# A0A287K666 (Uncharacterized protein) in Hordeum vulgare

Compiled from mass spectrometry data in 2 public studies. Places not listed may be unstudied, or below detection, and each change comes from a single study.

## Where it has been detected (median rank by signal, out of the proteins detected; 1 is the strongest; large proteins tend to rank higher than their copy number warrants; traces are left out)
- root: no. 170 of 1900 (1 study)
- shoot: no. 220 of 1800 (1 study)
- root tip: no. 2700 of 3900 (1 study)